tRNA 2-selenouridine synthase (selU) in Escherichia coli

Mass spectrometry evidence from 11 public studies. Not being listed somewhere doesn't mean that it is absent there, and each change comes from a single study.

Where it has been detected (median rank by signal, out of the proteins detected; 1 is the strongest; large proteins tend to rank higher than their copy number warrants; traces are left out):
  cultured cells (Escherichia coli with Escherichia virus T7)	rank 1200 of 2700 (1 study)
  biofilm	rank 1600 of 2400 (1 study)
  cultured cells	rank 1600 of 2500 (6 studies, 1400 to 1900)

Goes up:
  Escherichia coli K-12 cells growing in LB; 90 min outgrowth vs stationary phase (0 min): 3.9× (n=2)
  Escherichia coli ATCC 25922 grown to early stationary phase in Mueller-Hinton broth; nitroxoline-resistant mutant M1 vs wild type: 2.1× (n=4)
  Escherichia coli K-12 MG1655 cultures; 5x rnpA49 amplification vs rnpA49 parent, both at 30 C: 1.4× (n=2)
  Escherichia coli K-12 MG1655 cultures; 5x rnpA49 amplification vs rnpA49 parent, both at 40 C: 2.8× (n=2)